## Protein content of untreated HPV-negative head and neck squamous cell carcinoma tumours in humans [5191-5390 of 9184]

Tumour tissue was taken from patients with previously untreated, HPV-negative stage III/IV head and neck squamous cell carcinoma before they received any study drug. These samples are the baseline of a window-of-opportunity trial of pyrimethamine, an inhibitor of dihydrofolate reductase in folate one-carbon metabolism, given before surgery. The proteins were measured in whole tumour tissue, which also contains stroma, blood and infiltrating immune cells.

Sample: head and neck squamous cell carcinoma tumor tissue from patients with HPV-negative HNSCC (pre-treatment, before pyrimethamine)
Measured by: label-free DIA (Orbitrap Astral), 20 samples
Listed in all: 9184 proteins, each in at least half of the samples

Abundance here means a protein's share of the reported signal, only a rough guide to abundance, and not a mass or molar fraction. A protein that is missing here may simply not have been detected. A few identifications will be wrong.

Acyl-CoA-binding domain-containing protein 5 (ACBD5) [Q5T8D3]: 5.1 ppm; F-box only protein 3 (FBXO3) [Q9UK99]: 5.1 ppm; DNA-directed RNA polymerases I and III subunit RPAC2 (POLR1D) [P0DPB6]: 5.1 ppm; Tetratricopeptide repeat protein 27 (TTC27) [Q6P3X3]: 5.1 ppm; N-sulphoglucosamine sulphohydrolase (SGSH) [P51688]: 5.1 ppm; Nucleolar protein 9 (NOP9) [Q86U38]: 5.1 ppm; BCL2/adenovirus E1B 19 kDa protein-interacting protein 2 (BNIP2) [Q12982]: 5.1 ppm; Histone acetyltransferase KAT8 (KAT8) [Q9H7Z6]: 5.1 ppm; Neurochondrin (NCDN) [Q9UBB6]: 5.1 ppm; Torsin-2A (TOR2A) [Q5JU69]: 5.1 ppm; Exosome complex component RRP40 (EXOSC3) [Q9NQT5]: 5.1 ppm; RNA-binding motif, single-stranded-interacting protein 2 (RBMS2) [Q15434]: 5.1 ppm; Rho GTPase-activating protein 10 (ARHGAP10) [A1A4S6]: 5.1 ppm; Mediator of RNA polymerase II transcription subunit 22 (MED22) [Q15528]: 5.1 ppm; Transmembrane and coiled-coil domain protein 3 (TMCC3) [Q9ULS5]: 5.1 ppm; Claudin-1 (CLDN1) [O95832]: 5.1 ppm; Receptor-type tyrosine-protein phosphatase alpha (PTPRA) [P18433]: 5.1 ppm; LIM domain-containing protein 2 (LIMD2) [Q9BT23]: 5.1 ppm; Multimerin-1 (MMRN1) [Q13201]: 5.1 ppm; Neurofibromin (NF1) [P21359]: 5.1 ppm; BTB/POZ domain-containing protein KCTD5 (KCTD5) [Q9NXV2]: 5.1 ppm; Autophagy-related protein 9A (ATG9A) [Q7Z3C6]: 5.1 ppm; Mitochondrial ribosome-associated GTPase 1 (MTG1) [Q9BT17]: 5.1 ppm; Butyrophilin subfamily 3 member A3 (BTN3A3) [O00478]: 5 ppm.
C-C motif chemokine 21 (CCL21) [O00585]: 5 ppm; Serine/threonine-protein phosphatase 2A regulatory subunit B'' subunit alpha (PPP2R3A) [Q06190]: 5 ppm; Syntaxin-16 (STX16) [O14662]: 5 ppm; Oxysterol-binding protein-related protein 1 (OSBPL1A) [Q9BXW6]: 5 ppm; Angiogenin (ANG) [P03950]: 5 ppm; Cyclin-dependent kinase 2-associated protein 1 (CDK2AP1) [O14519]: 5 ppm; Zinc finger transcription factor Trps1 (TRPS1) [Q9UHF7]: 5 ppm; Non-structural maintenance of chromosomes element 3 homolog (NSMCE3) [Q96MG7]: 5 ppm; Protein phosphatase EYA3 (EYA3) [Q99504]: 5 ppm; Probable rRNA-processing protein EBP2 (EBNA1BP2) [Q99848]: 5 ppm; STE20/SPS1-related proline-alanine-rich protein kinase (STK39) [Q9UEW8]: 5 ppm; Integrator complex subunit 9 (INTS9) [Q9NV88]: 5 ppm; Frataxin, mitochondrial (FXN) [Q16595]: 5 ppm; Gem-associated protein 4 (GEMIN4) [P57678]: 5 ppm; Dynamin-1 (DNM1) [Q05193]: 5 ppm; Anaphase-promoting complex subunit 5 (ANAPC5) [Q9UJX4]: 5 ppm; Paralemmin-1 (PALM) [O75781]: 5 ppm; Uncharacterized protein C1orf50 (C1orf50) [Q9BV19]: 5 ppm; SPRY domain-containing protein 7 (SPRYD7) [Q5W111]: 5 ppm; Ectonucleotide pyrophosphatase/phosphodiesterase family member 1 (ENPP1) [P22413]: 5 ppm; 5-phosphohydroxy-L-lysine phospho-lyase (PHYKPL) [Q8IUZ5]: 5 ppm; Integrator complex subunit 10 (INTS10) [Q9NVR2]: 5 ppm; DENN domain-containing protein 2A (DENND2A) [Q9ULE3]: 5 ppm; Semaphorin-3F (SEMA3F) [Q13275]: 5 ppm.
Immunoglobulin lambda-like polypeptide 1 (IGLL1) [P15814]: 5 ppm; Protein jagged-1 (JAG1) [P78504]: 5 ppm; PHD finger protein 14 (PHF14) [O94880]: 5 ppm; Tyrosine-protein kinase FRK (FRK) [P42685]: 4.9 ppm; Cathepsin L2 (CTSV) [O60911]: 4.9 ppm; Vitamin K epoxide reductase complex subunit 1 (VKORC1) [Q9BQB6]: 4.9 ppm; Complex I assembly factor TIMMDC1, mitochondrial (TIMMDC1) [Q9NPL8]: 4.9 ppm; Phosphatidylinositol-3,5-bisphosphate 3-phosphatase MTMR14 (MTMR14) [Q8NCE2]: 4.9 ppm; Proto-oncogene c-Rel (REL) [Q04864]: 4.9 ppm; RNA-binding protein 12B (RBM12B) [Q8IXT5]: 4.9 ppm; Protein PRRC2B (PRRC2B) [Q5JSZ5]: 4.9 ppm; PCI domain-containing protein 2 (PCID2) [Q5JVF3]: 4.9 ppm; Transcription factor AP-2-alpha (TFAP2A) [P05549]: 4.9 ppm; Pentraxin-related protein PTX3 (PTX3) [P26022]: 4.9 ppm; Epithelial-stromal interaction protein 1 (EPSTI1) [Q96J88]: 4.9 ppm; Eukaryotic elongation factor 2 kinase (EEF2K) [O00418]: 4.9 ppm; Succinate dehydrogenase [ubiquinone] cytochrome b small subunit, mitochondrial (SDHD) [O14521]: 4.9 ppm; Signal peptide peptidase-like 2B (SPPL2B) [Q8TCT7]: 4.9 ppm; Ribonucleoside-diphosphate reductase subunit M2 B (RRM2B) [Q7LG56]: 4.9 ppm; Nebulette (NEBL) [O76041]: 4.9 ppm; EKC/KEOPS complex subunit LAGE3 (LAGE3) [Q14657]: 4.9 ppm; Ubiquitin carboxyl-terminal hydrolase 25 (USP25) [Q9UHP3]: 4.9 ppm; Protein Hook homolog 2 (HOOK2) [Q96ED9]: 4.9 ppm; Biorientation of chromosomes in cell division protein 1 (BOD1) [Q96IK1]: 4.9 ppm.
Cartilage oligomeric matrix protein (COMP) [P49747]: 4.9 ppm; NAD(P)H oxidoreductase RTN4IP1, mitochondrial (RTN4IP1) [Q8WWV3]: 4.9 ppm; Calcium uptake protein 1, mitochondrial (MICU1) [Q9BPX6]: 4.9 ppm; Golgi-associated PDZ and coiled-coil motif-containing protein (GOPC) [Q9HD26]: 4.9 ppm; Bromodomain-containing protein 8 (BRD8) [Q9H0E9]: 4.9 ppm; Zinc finger CCCH domain-containing protein 7A (ZC3H7A) [Q8IWR0]: 4.9 ppm; Transforming acidic coiled-coil-containing protein 3 (TACC3) [Q9Y6A5]: 4.9 ppm; SR-related and CTD-associated factor 4 (SCAF4) [O95104]: 4.9 ppm; Nuclear transcription factor Y subunit beta (NFYB) [P25208]: 4.9 ppm; CREB-binding protein (CREBBP) [Q92793]: 4.9 ppm; U3 small nucleolar ribonucleoprotein protein MPP10 (MPHOSPH10) [O00566]: 4.8 ppm; Short-chain dehydrogenase/reductase family 9C member 7 (SDR9C7) [Q8NEX9]: 4.8 ppm; Vacuolar protein sorting-associated protein 8 homolog (VPS8) [Q8N3P4]: 4.8 ppm; Nuclear cap-binding protein subunit 2 (NCBP2) [P52298]: 4.8 ppm; AP-3 complex subunit beta-2 (AP3B2) [Q13367]: 4.8 ppm; Immunoglobulin heavy variable 3-13 (IGHV3-13) [P01766]: 4.8 ppm; Glutathione S-transferase A1 (GSTA1) [P08263]: 4.8 ppm; GATOR2 complex protein WDR59 (WDR59) [Q6PJI9]: 4.8 ppm; Vitamin D3 receptor (VDR) [P11473]: 4.8 ppm; EPM2A-interacting protein 1 (EPM2AIP1) [Q7L775]: 4.8 ppm; Golgi membrane protein 1 (GOLM1) [Q8NBJ4]: 4.8 ppm; Microtubule-associated protein 2 (MAP2) [P11137]: 4.8 ppm; T-cell surface glycoprotein CD8 alpha chain (CD8A) [P01732]: 4.8 ppm; Protein SDA1 homolog (SDAD1) [Q9NVU7]: 4.8 ppm.
Sulfiredoxin-1 (SRXN1) [Q9BYN0]: 4.8 ppm; U3 small nucleolar RNA-associated protein 4 homolog (UTP4) [Q969X6]: 4.8 ppm; Trophoblast glycoprotein (TPBG) [Q13641]: 4.8 ppm; Dermcidin (DCD) [P81605]: 4.8 ppm; Granzyme A (GZMA) [P12544]: 4.8 ppm; Protein KPLCE (KPLCE) [Q5T750]: 4.8 ppm; DBIRD complex subunit ZNF326 (ZNF326) [Q5BKZ1]: 4.8 ppm; Semaphorin-3C (SEMA3C) [Q99985]: 4.8 ppm; Selenoprotein M (SELENOM) [Q8WWX9]: 4.8 ppm; Nuclear respiratory factor 1 (NRF1) [Q16656]: 4.8 ppm; Thymidine kinase, cytosolic (TK1) [P04183]: 4.8 ppm; Solute carrier family 35 member F6 (SLC35F6) [Q8N357]: 4.8 ppm; Squalene synthase (FDFT1) [P37268]: 4.8 ppm; Sorbin and SH3 domain-containing protein 1 (SORBS1) [Q9BX66]: 4.8 ppm; Cullin-7 (CUL7) [Q14999]: 4.8 ppm; Mediator of RNA polymerase II transcription subunit 16 (MED16) [Q9Y2X0]: 4.8 ppm; Rho GTPase-activating protein 18 (ARHGAP18) [Q8N392]: 4.8 ppm; Methyl-CpG-binding domain protein 4 (MBD4) [O95243]: 4.8 ppm; Histone H1.1 (H1-1) [Q02539]: 4.7 ppm; E3 ubiquitin-protein ligase Praja-2 (PJA2) [O43164]: 4.7 ppm; Large ribosomal subunit protein mL62 (MRPL58) [Q14197]: 4.7 ppm; GATOR2 complex protein WDR24 (WDR24) [Q96S15]: 4.7 ppm; Branched-chain-amino-acid aminotransferase, cytosolic (BCAT1) [P54687]: 4.7 ppm; Caspase recruitment domain-containing protein 6 (CARD6) [Q9BX69]: 4.7 ppm.
Latent-transforming growth factor beta-binding protein 3 (LTBP3) [Q9NS15]: 4.7 ppm; Protein ELYS (AHCTF1) [Q8WYP5]: 4.7 ppm; Striatin-interacting protein 2 (STRIP2) [Q9ULQ0]: 4.7 ppm; Ubiquitin carboxyl-terminal hydrolase CYLD (CYLD) [Q9NQC7]: 4.7 ppm; Cyclin-dependent kinase 5 (CDK5) [Q00535]: 4.7 ppm; Protocadherin Fat 1 (FAT1) [Q14517]: 4.7 ppm; Excitatory amino acid transporter 1 (SLC1A3) [P43003]: 4.7 ppm; WD repeat domain phosphoinositide-interacting protein 3 (WDR45B) [Q5MNZ6]: 4.7 ppm; Vacuolar-sorting protein SNF8 (SNF8) [Q96H20]: 4.7 ppm; Heat shock protein beta-2 (HSPB2) [Q16082]: 4.7 ppm; Dolichyldiphosphatase 1 (DOLPP1) [Q86YN1]: 4.7 ppm; Protein-L-isoaspartate O-methyltransferase domain-containing protein 1 (PCMTD1) [Q96MG8]: 4.7 ppm; Mitochondrial potassium channel ATP-binding subunit (ABCB8) [Q9NUT2]: 4.7 ppm; Mechanosensitive cation channel TMEM63B (TMEM63B) [Q5T3F8]: 4.6 ppm; RING finger protein 214 (RNF214) [Q8ND24]: 4.6 ppm; ER lumen protein-retaining receptor 1 (KDELR1) [P24390]: 4.6 ppm; Caspase-8 (CASP8) [Q14790]: 4.6 ppm; Golgi pH regulator A (GPR89A/GPR89B) [B7ZAQ6]: 4.6 ppm; Fructosamine-3-kinase (FN3K) [Q9H479]: 4.6 ppm; Phosphatidylinositol-3,5-bisphosphate 3-phosphatase MTMR6 (MTMR6) [Q9Y217]: 4.6 ppm; Cytohesin-1 (CYTH1) [Q15438]: 4.6 ppm; Polyunsaturated fatty acid lipoxygenase ALOX12 (ALOX12) [P18054]: 4.6 ppm; Protein kish-B (TMEM167B) [Q9NRX6]: 4.6 ppm; Small integral membrane protein 20 (SMIM20) [Q8N5G0]: 4.6 ppm.
Eukaryotic translation initiation factor 4E-binding protein 1 (EIF4EBP1) [Q13541]: 4.6 ppm; Coiled-coil domain-containing protein 134 (CCDC134) [Q9H6E4]: 4.6 ppm; Grainyhead-like protein 2 homolog (GRHL2) [Q6ISB3]: 4.6 ppm; Ufm1-specific protease 2 (UFSP2) [Q9NUQ7]: 4.6 ppm; Transmembrane protein 70, mitochondrial (TMEM70) [Q9BUB7]: 4.6 ppm; Coatomer subunit zeta-2 (COPZ2) [Q9P299]: 4.6 ppm; Serine/threonine-protein kinase 26 (STK26) [Q9P289]: 4.6 ppm; Vacuolar protein sorting-associated protein 37C (VPS37C) [A5D8V6]: 4.6 ppm; Ribosomal oxygenase 2 (RIOX2) [Q8IUF8]: 4.6 ppm; Ubiquitin carboxyl-terminal hydrolase 43 (USP43) [Q70EL4]: 4.5 ppm; Protein EVI2B (EVI2B) [P34910]: 4.5 ppm; Retinol dehydrogenase 14 (RDH14) [Q9HBH5]: 4.5 ppm; Caskin-2 (CASKIN2) [Q8WXE0]: 4.5 ppm; Vesicle transport through interaction with t-SNAREs homolog 1B (VTI1B) [Q9UEU0]: 4.5 ppm; Ribosomal RNA small subunit methyltransferase NEP1 (EMG1) [Q92979]: 4.5 ppm; Volume-regulated anion channel subunit LRRC8C (LRRC8C) [Q8TDW0]: 4.5 ppm; PR domain zinc finger protein 10 (PRDM10) [Q9NQV6]: 4.5 ppm; Myocardin-related transcription factor A (MRTFA) [Q969V6]: 4.5 ppm; Condensin complex subunit 3 (NCAPG) [Q9BPX3]: 4.5 ppm; Isobutyryl-CoA dehydrogenase, mitochondrial (ACAD8) [Q9UKU7]: 4.5 ppm; Pre-mRNA-splicing regulator WTAP (WTAP) [Q15007]: 4.5 ppm; cAMP-dependent protein kinase catalytic subunit beta (PRKACB) [P22694]: 4.5 ppm; Constitutive coactivator of peroxisome proliferator-activated receptor gamma (FAM120B) [Q96EK7]: 4.5 ppm; Gamma-butyrobetaine dioxygenase (BBOX1) [O75936]: 4.5 ppm.
TBC1 domain family member 10B (TBC1D10B) [Q4KMP7]: 4.5 ppm; Phosphatidylinositol 4-phosphate 3-kinase C2 domain-containing subunit alpha (PIK3C2A) [O00443]: 4.5 ppm; Mapk-regulated corepressor-interacting protein 1 (MCRIP1) [C9JLW8]: 4.5 ppm; Transmembrane protein 9B (TMEM9B) [Q9NQ34]: 4.5 ppm; Small ribosomal subunit protein uS3m (MRPS24) [Q96EL2]: 4.5 ppm; Receptor-type tyrosine-protein phosphatase mu (PTPRM) [P28827]: 4.5 ppm; N-acetylneuraminate lyase (NPL) [Q9BXD5]: 4.5 ppm; Transmembrane emp24 domain-containing protein 1 (TMED1) [Q13445]: 4.5 ppm; Probable ATP-dependent RNA helicase DDX47 (DDX47) [Q9H0S4]: 4.4 ppm; Nucleoporin Nup43 (NUP43) [Q8NFH3]: 4.4 ppm; Torsin-1B (TOR1B) [O14657]: 4.4 ppm; CCR4-NOT transcription complex subunit 6-like (CNOT6L) [Q96LI5]: 4.4 ppm; Serine/threonine-protein kinase 11-interacting protein (STK11IP) [Q8N1F8]: 4.4 ppm; Zinc transporter 6 (SLC30A6) [Q6NXT4]: 4.4 ppm; Three prime repair exonuclease 2 (TREX2) [Q9BQ50]: 4.4 ppm; Collagen alpha-1(XVI) chain (COL16A1) [Q07092]: 4.4 ppm; Zinc-regulated GTPase metalloprotein activator 1B (ZNG1B) [Q8IUF1]: 4.4 ppm; Sorting nexin-17 (SNX17) [Q15036]: 4.4 ppm; Stearoyl-CoA desaturase (SCD) [O00767]: 4.4 ppm; Kallikrein-5 (KLK5) [Q9Y337]: 4.4 ppm; Cystine/glutamate transporter (SLC7A11) [Q9UPY5]: 4.4 ppm; DNA replication complex GINS protein SLD5 (GINS4) [Q9BRT9]: 4.4 ppm; RING-box protein 2 (RNF7) [Q9UBF6]: 4.4 ppm; Dimethyladenosine transferase 2, mitochondrial (TFB2M) [Q9H5Q4]: 4.4 ppm.
DNA-binding protein Ikaros (IKZF1) [Q13422]: 4.4 ppm; Zinc finger CCCH-type antiviral protein 1-like (ZC3HAV1L) [Q96H79]: 4.4 ppm; SNARE-associated protein Snapin (SNAPIN) [O95295]: 4.4 ppm; Beta-centractin (ACTR1B) [P42025]: 4.4 ppm; Malonyl-CoA-acyl carrier protein transacylase, mitochondrial (MCAT) [Q8IVS2]: 4.4 ppm; Di-N-acetylchitobiase (CTBS) [Q01459]: 4.4 ppm; Mitochondrial inner membrane protein Mpv17 (MPV17) [P39210]: 4.4 ppm; Carboxypeptidase N subunit 2 (CPN2) [P22792]: 4.4 ppm.